PSP, Phosphoserine phosphatase, chloroplastic, Arabidopsis thaliana

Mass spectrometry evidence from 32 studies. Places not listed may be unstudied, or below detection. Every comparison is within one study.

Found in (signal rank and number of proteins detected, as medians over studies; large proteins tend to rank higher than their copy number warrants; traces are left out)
  leaf epidermis | rank 990 of 3700 (1 study)
  leaf epidermis (Arabidopsis thaliana with Fusarium graminearum) | rank 1300 of 3600 (1 study)
  leaf | rank 1400 of 3100 (4 studies, 1400 to 1800)
  rosette | rank 1700 of 3800 (3 studies, 1600 to 2500)
  root | rank 2200 of 6600 (5 studies, 2100 to 3300)
  seedling | rank 2000 of 4700 (13 studies, middle half 1700 to 2200)
  shoot | rank 2000 of 4400 (5 studies, 1300 to 2300)
  whole plant | rank 2400 of 4600 (5 studies, 1600 to 2700)
  seed | rank 4700 of 7800 (1 study)

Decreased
  Arabidopsis thaliana plants; carbon starvation vs control with carbon, in atg5 knockout: 1.8× (n=4)
  Arabidopsis thaliana plants; carbon starvation vs control with carbon, in atg7 knockout: 1.8× (n=4)